## Proteins in polyphosphate granule-enriched Percoll pellets from nitrogen-starved Pseudomonas aeruginosa PA14 (1 to 241 of 723)

After 3 h of nitrogen starvation, Pseudomonas aeruginosa PA14 accumulates granules of polyphosphate, a polymer of phosphoryl groups. Cell lysates were spun through a self-forming Percoll gradient, and the dense pellet that forms only when the cells can make polyphosphate was collected for label-free spectral counting. This pellet is an enrichment of granules and whatever sticks to them, not a pure organelle.

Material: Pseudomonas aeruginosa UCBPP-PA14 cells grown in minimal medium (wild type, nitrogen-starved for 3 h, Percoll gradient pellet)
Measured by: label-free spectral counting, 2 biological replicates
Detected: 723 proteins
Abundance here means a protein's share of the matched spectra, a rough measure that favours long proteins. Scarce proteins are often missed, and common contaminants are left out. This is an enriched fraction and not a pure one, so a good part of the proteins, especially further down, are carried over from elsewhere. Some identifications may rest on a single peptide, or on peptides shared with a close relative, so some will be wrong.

gene	accession	description	amount (%)	detected_in
mvaT	A0A0H2ZGN7	Transcriptional regulator MvaT, P16 subunit	2.8	2/2
rpsC	Q02T74	Small ribosomal subunit protein uS3	2.7	2/2
rnr	A0A0H2ZI34	Ribonuclease R	1.5	2/2
rpsD	Q02T56	Small ribosomal subunit protein uS4	1.3	2/2
PA14_19410	A0A0H2ZE52	Polyphosphate kinase-2-related domain-containing protein	1.2	2/2
rpoC	Q02T86	DNA-directed RNA polymerase subunit beta'	1.1	2/2
gyrB	A0A0H2ZJS1	DNA gyrase subunit B	1	2/2
rpsK	Q02T57	Small ribosomal subunit protein uS11	0.97	2/2
PA14_23420	A0A0H2ZDI1	Putative zinc-binding dehydrogenase	0.97	2/2
secA	Q02H37	Protein translocase subunit SecA	0.97	2/2
rhlE	A0A0H2ZK67	ATP-dependent RNA helicase RhlE	0.95	2/2
rpsB	Q02RC8	Small ribosomal subunit protein uS2	0.94	2/2
tuf1	Q02T82	Elongation factor Tu	0.93	2/2
PA14_29590	A0A0H2ZC98	Putative transcriptional regulator	0.92	2/2
mreB	A0A0H2ZGL8	Cell shape-determining protein MreB	0.87	2/2
pepA	Q02RY8	Probable cytosol aminopeptidase	0.86	2/2
rne	A0A0H2ZCW7	Ribonuclease E	0.83	2/2
vfr	A0A0H2ZLY6	Cyclic AMP receptor-like protein	0.78	2/2
fusA1	A0A0H2ZGD8	Elongation factor G	0.78	2/2
rplE	Q02T68	Large ribosomal subunit protein uL5	0.74	2/2
rpoB	Q02T87	DNA-directed RNA polymerase subunit beta	0.73	2/2
infB	Q02FS8	Translation initiation factor IF-2	0.71	2/2
atpD	Q02DF4	ATP synthase subunit beta	0.7	2/2
algP	A0A0H2ZIW7	Alginate regulatory protein AlgP	0.67	2/2
rimK	Q02EG7	Probable alpha-L-glutamate ligase	0.67	2/2
rpsL	Q02T85	Small ribosomal subunit protein uS12	0.61	2/2
atpA	Q02DF2	ATP synthase subunit alpha	0.59	2/2
PA14_49740	A0A0H2Z892	Uncharacterized protein	0.59	2/2
deaD	A0A0H2ZCI6	ATP-dependent RNA helicase DeaD	0.59	2/2
PA14_12760	A0A0H2ZFL6	Probable ATP-dependent RNA helicase	0.58	2/2
srmB	A0A0H2ZD66	Putative ATP-dependent RNA helicase	0.56	2/2
rpsU	Q02TI4	Small ribosomal subunit protein bS21	0.56	2/2
ftsA	A0A0H2ZGN1	Cell division protein FtsA	0.54	2/2
rpsI	Q02H08	Small ribosomal subunit protein uS9	0.54	2/2
rpsE	Q02T63	Small ribosomal subunit protein uS5	0.53	2/2
fliC	A0A0H2Z7X1	Flagellin	0.53	2/2
PA14_60800	A0A0H2ZHF4	Putative ABC transporter, ATP-binding protein	0.52	2/2
rpsA	A0A0H2ZDD5	30S ribosomal protein S1	0.52	2/2
oprF	A0A0H2Z9M5	Major porin and structural outer membrane porin OprF	0.51	2/2
acnB	A0A0H2Z8N2	Aconitate hydratase B	0.51	2/2
rplU	Q02GA9	Large ribosomal subunit protein bL21	0.51	2/2
groEL	Q02H55	Chaperonin GroEL	0.5	2/2
rplB	Q02T77	Large ribosomal subunit protein uL2	0.49	2/2
sdhB	A0A0H2Z979	Succinate dehydrogenase (B subunit)	0.44	2/2
orfM	A0A0H2ZC92	Putative NAD dependent epimerase/dehydratase	0.43	2/2
ntrC	A0A0H2ZIK9	DNA-binding transcriptional regulator NtrC	0.43	2/2
yciL	A0A0H2ZDJ6	Pseudouridine synthase	0.42	2/2
fabZ	Q02RB7	3-hydroxyacyl-[acyl-carrier-protein] dehydratase FabZ	0.42	2/2
recA	Q02R89	Protein RecA	0.41	2/2
pilA	A0A0H2ZFW8	Type IV pilin structural subunit	0.41	2/2
rdgC	Q02Q95	Recombination-associated protein RdgC	0.4	2/2
dnaK	Q02FR1	Chaperone protein DnaK	0.4	2/2
secD	A0A0H2ZF84	Protein translocase subunit SecD	0.4	2/2
spoT	A0A0H2ZJ42	Guanosine-3',5'-bis(Diphosphate) 3'-pyrophosphohydrolase	0.4	2/2
rpsG	Q02T84	Small ribosomal subunit protein uS7	0.4	2/2
bfrB	A0A0H2ZEH2	Bacterioferritin	0.38	2/2
rplA	Q02T90	Large ribosomal subunit protein uL1	0.37	2/2
dnaE	A0A0H2ZEI5	DNA polymerase III subunit alpha	0.37	2/2
exoU	A0A0H2Z7I6	ExoU	0.37	2/2
sucB	A0A0H2Z8W8	Dihydrolipoyllysine-residue succinyltransferase component of 2-oxoglutarate dehydrogenase complex	0.37	2/2
hupB	A0A0H2Z9H8	DNA-binding protein HU	0.37	2/2
parE	A0A0H2ZIJ2	DNA topoisomerase 4 subunit B	0.36	2/2
PA14_15350	A0A0H2ZE01	Putative integrase	0.36	2/2
PA14_20750	A0A0H2ZDT9	Putative chemotaxis signal transduction protein	0.35	2/2
cheA	A0A0H2Z8U8	Putative two-component sensor	0.34	2/2
aceF	A0A0H2ZID8	Acetyltransferase component of pyruvate dehydrogenase complex	0.34	2/2
der	Q02RV3	GTPase Der	0.33	2/2
lysS	Q02RH2	Lysine--tRNA ligase	0.33	2/2
rplP	Q02T73	Large ribosomal subunit protein uL16	0.33	2/2
aceA	A0A0H2ZIL4	Pyruvate dehydrogenase E1 component	0.33	2/2
lpdG	A0A0H2Z9F5	Dihydrolipoyl dehydrogenase	0.33	2/2
rhlB	Q02S21	ATP-dependent RNA helicase RhlB	0.32	2/2
rplD	Q02T79	Large ribosomal subunit protein uL4	0.32	2/2
orfL	A0A0H2ZDC7	Putative group 1 glycosyl transferase	0.31	2/2
nrdA	A0A0H2Z855	Ribonucleoside-diphosphate reductase	0.3	2/2
sucC	Q02K73	Succinate--CoA ligase [ADP-forming] subunit beta	0.3	2/2
PA14_41160	A0A0H2Z9Q0	Putative ATP-binding component of ABC transporter	0.3	2/2
relA	A0A0H2Z7P3	GTP pyrophosphokinase	0.3	2/2
htpG	A0A0H2Z9D9	Chaperone protein HtpG	0.28	2/2
rpsM	Q02T58	Small ribosomal subunit protein uS13	0.28	2/2
PA14_66170	A0A0H2ZIJ0	Putative carbamoyltransferase	0.28	2/2
chpA	A0A0H2ZL32	Chemotaxis protein CheA	0.27	2/2
tig	Q02KU3	Trigger factor	0.27	2/2
fleQ	A0A0H2Z7X4	Transcriptional regulator FleQ	0.27	2/2
pnp	Q02FT2	Polyribonucleotide nucleotidyltransferase	0.27	2/2
phaF	A0A0H2ZKV4	Polyhydroxyalkanoate synthesis protein PhaF	0.26	2/2
nuoC	Q02ND1	NADH-quinone oxidoreductase subunit C/D	0.26	2/2
parB	A0A0H2ZJW9	Chromosome partitioning protein	0.26	2/2
sucA	A0A0H2Z9D0	2-oxoglutarate dehydrogenase E1 subunit	0.26	2/2
idh	A0A0H2ZC63	Isocitrate dehydrogenase	0.26	2/2
spuF	A0A0H2ZKB1	Spermidine/putrescine import ATP-binding protein PotA	0.26	2/2
PA14_14370	A0A0H2ZFF4	Putative ABC-transporter ATP-binding component	0.25	2/2
PA14_52930	A0A0H2Z652	Probable transcriptional regulator	0.25	2/2
ihfA	Q02NN5	Integration host factor subunit alpha	0.25	2/2
tsf	Q02RC7	Elongation factor Ts	0.25	2/2
rplN	Q02T70	Large ribosomal subunit protein uL14	0.24	2/2
lon	A0A0H2Z5Y3	Lon protease	0.24	2/2
sohB	A0A0H2Z9K2	Putative protease	0.24	2/2
ffh	A0A0H2ZF03	Signal recognition particle protein	0.24	2/2
PA14_13580	A0A0H2ZFH0	Putative ABC-type proline/glycine betaine transpor	0.24	2/2
rpsF	Q02F83	Small ribosomal subunit protein bS6	0.23	2/2
lpxC	Q02H34	UDP-3-O-acyl-N-acetylglucosamine deacetylase	0.23	2/2
sucD	A0A0H2Z828	Succinate--CoA ligase	0.22	2/2
rpsH	Q02T66	Small ribosomal subunit protein uS8	0.22	2/2
orfK	A0A0H2ZDI5	Putative UDP-N-acetylglucosamine 2-epimerase	0.22	2/2
murA	Q02GZ1	UDP-N-acetylglucosamine 1-carboxyvinyltransferase	0.22	2/2
icmP	A0A0H2ZGD9	Insulin-cleaving metalloproteinase outer membrane	0.22	2/2
PA14_42140	A0A0H2Z9I7	Putative transglutaminase-like domain protein	0.22	2/2
ftsE	A0A0H2ZL67	Cell division ATP-binding protein FtsE	0.22	2/2
pcnB	A0A0H2ZHV5	Poly(A) polymerase I	0.22	2/2
rpoA	Q02T55	DNA-directed RNA polymerase subunit alpha	0.21	2/2
PA14_64030	A0A0H2ZI98	DUF2333 family protein	0.21	2/2
prkA	A0A0H2ZKX3	AAA_PrkA domain-containing protein	0.21	2/2
uup	A0A0H2ZD00	Putative ABC transporter, ATP-binding protein	0.21	2/2
sdhA	A0A0H2Z823	Succinate dehydrogenase flavoprotein subunit	0.21	2/2
ntrB	A0A0H2ZIW0	Two-component sensor NtrB	0.2	2/2
hupA	A0A0H2ZJ52	Putative DNA-binding protein HU family	0.2	2/2
nusA	A0A0H2ZI23	Transcription termination/antitermination protein NusA	0.2	2/2
dppF	A0A0H2ZH52	Di/tripeptide transport ATP-binding protein DppF	0.2	2/2
clpA	A0A0H2ZAW8	ATP-dependent clp protease, ATP-binding subunit ClpA	0.2	2/2
rtcR	A0A0H2ZH72	Transcriptional regulatory protein RtcR	0.2	2/2
braF	A0A0H2Z7J0	Branched-chain amino acid transport protein BraF	0.19	2/2
cysI	A0A0H2ZA28	Sulfite reductase	0.19	2/2
lepA	Q02HR9	Elongation factor 4	0.19	2/2
rplY	Q02G03	Large ribosomal subunit protein bL25	0.19	2/2
rplR	Q02T64	Large ribosomal subunit protein uL18	0.18	2/2
gap2	Q02PG5	Glyceraldehyde-3-phosphate dehydrogenase-like protein	0.18	2/2
rpoD	A0A0H2ZLA4	RNA polymerase sigma factor RpoD	0.18	2/2
ahpC	Q02UU0	Alkyl hydroperoxide reductase C	0.18	2/2
carB	A0A0H2ZHT6	Carbamoyl-phosphate synthase large chain	0.18	1/2
ppsA	Q02KR1	Phosphoenolpyruvate synthase	0.18	2/2
rplQ	Q02T54	Large ribosomal subunit protein bL17	0.18	2/2
PA14_57930	A0A0H2ZH13	Putative ATP-binding component of ABC transporter	0.18	2/2
aspS	Q02IC5	Aspartate--tRNA(Asp/Asn) ligase	0.18	2/2
ilvI	A0A0H2ZGQ7	Acetolactate synthase	0.18	2/2
rplF	Q02T65	Large ribosomal subunit protein uL6	0.18	2/2
cysA	A0A0H2ZJS9	Sulfate/thiosulfate import ATP-binding protein CysA	0.17	2/2
PA14_53120	A0A0H2Z784	TenA family transcriptional regulator	0.17	1/2
hisC2	A0A0H2ZDI8	Histidinol-phosphate aminotransferase	0.17	2/2
rplK	Q02T91	Large ribosomal subunit protein uL11	0.17	2/2
rpsS	Q02T76	Small ribosomal subunit protein uS19	0.17	2/2
PA14_49480	A0A0H2Z6X8	ABC transporter domain-containing protein	0.17	2/2
PA14_66480	A0A0H2ZIM6	Putative ATPase nvolved in chromosome partitioning	0.17	2/2
metN2	Q02DK6	Methionine import ATP-binding protein MetN 2	0.17	2/2
leuC	Q02PT4	3-isopropylmalate dehydratase large subunit	0.16	2/2
PA14_39410	A0A0H2ZAC1	Putative acetyltransferase	0.16	2/2
rpsJ	Q02T81	Small ribosomal subunit protein uS10	0.16	2/2
infC	A0A0H2ZCH3	Translation initiation factor IF-3	0.16	2/2
PA14_57540	A0A0H2ZGH7	Putative cytochrome c1	0.16	2/2
radA	A0A0H2ZHH7	DNA repair protein RadA	0.16	2/2
rplV	Q02T75	Large ribosomal subunit protein uL22	0.16	2/2
etfB	A0A0H2ZBS5	Electron transfer flavoprotein beta-subunit	0.15	2/2
dnaJ	Q02FR2	Chaperone protein DnaJ	0.15	2/2
rplS	Q02RL5	Large ribosomal subunit protein bL19	0.15	2/2
rpsP	Q02RL8	Small ribosomal subunit protein bS16	0.15	2/2
PA14_68060	A0A0H2ZHN5	Putative amino acid ABC transporter, ATP-binding protein	0.15	2/2
glnA	A0A0H2ZIV4	Glutamine synthetase	0.15	2/2
typA	A0A0H2ZIV2	GTP-binding protein TypA/BipA	0.15	2/2
murD	A0A0H2ZGX6	UDP-N-acetylmuramoylalanine--D-glutamate ligase	0.15	2/2
ychF	A0A0H2ZHQ7	Ribosome-binding ATPase YchF	0.15	2/2
cpbD	Q02I11	Chitin-binding protein CbpD	0.15	2/2
rplJ	Q02T89	Large ribosomal subunit protein uL10	0.15	2/2
PA14_21820	A0A0H2ZDL5	Peptidyl-prolyl cis-trans isomerase	0.15	2/2
ybiT	A0A0H2ZAD9	Putative ATP-binding component of ABC transporter	0.15	2/2
PA14_03370	A0A0H2ZJQ8	Zinc-ribbon domain-containing protein	0.15	2/2
bfrA	A0A0H2ZG72	Bacterioferritin	0.15	2/2
PA14_42160	A0A0H2Z9T6	Circularly permuted ATP-grasp type 2 domain-containing protein	0.14	2/2
oprQ	A0A0H2ZCK2	Putative outer membrane porin, OprD family	0.14	2/2
ptsP	A0A0H2ZKE1	Phosphoenolpyruvate-protein phosphotransferase	0.14	2/2
PA14_28920	A0A0H2ZB64	Putative chaperone	0.14	2/2
mexT	A0A0H2ZBR1	Transcriptional regulator MexT	0.14	2/2
ccoP	A0A0H2Z954	Cbb3-type cytochrome c oxidase subunit	0.14	2/2
PA14_68250	A0A0H2ZIN9	Probable two-component response regulator	0.14	2/2
uvrD	A0A0H2ZJB0	DNA helicase	0.14	2/2
rplI	Q02F86	Large ribosomal subunit protein bL9	0.14	2/2
topA	A0A0H2ZBW1	DNA topoisomerase 1	0.14	2/2
rplM	Q02H07	Large ribosomal subunit protein uL13	0.14	2/2
orfJ	A0A0H2ZDK6	Putative glycosyl transferase	0.13	2/2
dacC	A0A0H2ZFH3	D-ala-D-ala-carboxypeptidase	0.13	2/2
oprE	A0A0H2ZKS8	Anaerobically-induced outer membrane porin OprE	0.13	2/2
PA14_03360	A0A0H2ZK79	DUF3944 domain-containing protein	0.13	2/2
PA14_41730	A0A0H2Z9W9	ATP-grasp domain-containing protein	0.13	2/2
rpsN	Q02T67	Small ribosomal subunit protein uS14	0.13	2/2
pyrG	Q02RA9	CTP synthase	0.13	2/2
nqrF	Q02PF8	Na(+)-translocating NADH-quinone reductase subunit F	0.13	2/2
fabG	A0A0H2ZD54	3-oxoacyl-[acyl-carrier-protein] reductase	0.13	2/2
bamA	A0A0H2ZES0	Outer membrane protein assembly factor BamA	0.13	2/2
oprL	A0A0H2Z7G9	Peptidoglycan-associated protein	0.13	2/2
atpF	Q02DF0	ATP synthase subunit b	0.13	2/2
ftsZ	A0A0H2ZM25	Cell division protein FtsZ	0.12	2/2
nqrA	Q02PG3	Na(+)-translocating NADH-quinone reductase subunit A	0.12	2/2
aotP	A0A0H2Z7B3	Arginine/ornithine transport protein AotP	0.12	2/2
rplT	Q02NN8	Large ribosomal subunit protein bL20	0.12	2/2
ubiB	Q02EV2	Probable protein kinase UbiB	0.12	2/2
lrp	A0A0H2ZJD8	Leucine responsive regulatory protein	0.12	2/2
PA14_71000	A0A0H2ZJ80	Putative lycine betaine/L-proline ABC transporter, ATP-binding subunit	0.12	2/2
PA14_63200	A0A0H2ZGW1	Putative serine/threonine protein kinase	0.12	2/2
icd	Q02NB5	Isocitrate dehydrogenase [NADP]	0.12	2/2
rho	A0A0H2ZHW8	Transcription termination factor Rho	0.12	2/2
cysN	A0A0H2ZGI7	Multifunctional fusion protein	0.12	2/2
pqsC	A0A0H2Z7A3	PqsC	0.12	2/2
truB	Q02FT0	tRNA pseudouridine synthase B	0.12	2/2
rplW	Q02T78	Large ribosomal subunit protein uL23	0.12	2/2
rplC	Q02T80	Large ribosomal subunit protein uL3	0.12	2/2
PA14_66110	A0A0H2ZII4	Putative glycosyl transferase	0.12	2/2
PA14_57880	A0A0H2ZH07	Putative toluene tolerance ABC efflux transporter	0.12	2/2
PA14_21220	A0A0H2ZDQ2	Usp domain-containing protein	0.12	2/2
etfA	A0A0H2ZD42	Electron transfer flavoprotein alpha-subunit	0.11	1/2
PA14_50740	A0A0H2Z6N8	Rick_17kDa_Anti domain-containing protein	0.11	2/2
leuD	Q02PT3	3-isopropylmalate dehydratase small subunit	0.11	2/2
fpr	A0A0H2ZE93	Ferredoxin--NADP+ reductase	0.11	2/2
clpB	A0A0H2ZHB4	Chaperone protein ClpB	0.11	2/2
PA14_66190	A0A0H2ZIC9	Serine/threonine protein kinase	0.11	2/2
serC	Q02PX3	Phosphoserine aminotransferase	0.11	2/2
pqsD	A0A0H2Z7U1	3-oxoacyl-[acyl-carrier-protein] synthase III	0.11	2/2
PA14_28830	A0A0H2ZC75	ATP-binding protein	0.11	2/2
dnaX	A0A0H2Z990	DNA polymerase III subunit gamma/tau	0.11	2/2
ccoO	A0A0H2Z8T6	Putative cytochrome c oxidase, cbb3-type, subunit II	0.11	2/2
PA14_04810	A0A0H2ZKG0	Aldehyde dehydrogenase	0.11	2/2
arcA	A0A0H2ZIP3	Arginine deiminase	0.11	2/2
mutS	Q02R92	DNA mismatch repair protein MutS	0.11	2/2
pckA	Q02EH2	Phosphoenolpyruvate carboxykinase (ATP)	0.11	2/2
bamB	A0A0H2ZF77	Outer membrane protein assembly factor BamB	0.11	2/2
uvrA	A0A0H2ZF88	UvrABC system protein A	0.11	2/2
yidC	Q02DE0	Membrane protein insertase YidC	0.1	2/2
ndh	A0A0H2ZGZ6	NADH dehydrogenase	0.1	2/2
ubiE	Q02EV4	Ubiquinone/menaquinone biosynthesis C-methyltransferase UbiE	0.1	2/2
PA14_28770	A0A0H2ZCG9	Shedu protein SduA C-terminal domain-containing protein	0.1	2/2
atpG	Q02DF3	ATP synthase gamma chain	0.1	2/2
ddlB	A0A0H2ZFL3	D-alanine--D-alanine ligase	0.1	2/2
rplO	Q02T61	Large ribosomal subunit protein uL15	0.1	2/2
spuB	A0A0H2ZKT2	Glutamine synthetase	0.1	2/2
pilM	A0A0H2ZID6	Type 4 fimbrial biogenesis protein PilM	0.1	2/2
PA14_50860	A0A0H2Z6N0	Collagen-like protein	0.1	2/2
fleN	A0A0H2Z8F9	Site-determining protein	0.1	2/2
thrS	Q02NP1	Threonine--tRNA ligase	0.098	1/2
PA14_53590	A0A0H2Z750	Uncharacterized protein	0.098	2/2
serA	A0A0H2ZKC4	D-3-phosphoglycerate dehydrogenase	0.097	2/2
rmlB	A0A0H2ZIN4	dTDP-glucose 4,6-dehydratase	0.096	2/2
folP	A0A0H2ZHT1	Dihydropteroate synthase	0.096	2/2
argS	Q02EW6	Arginine--tRNA ligase	0.096	2/2

The top of the list is dominated by nucleic-acid-binding proteins: the H-NS-family nucleoid protein MvaT, small-subunit ribosomal proteins, ribonucleases R and E, DNA gyrase, and several DEAD-box RNA helicases. A polyphosphate kinase-2-related domain protein and the histone H1-like protein AlgP, which co-localizes with polyphosphate granules in starved cells, also rank high. Because the fraction is crude, abundant cytoplasmic and membrane proteins such as EF-Tu and OprF are also present.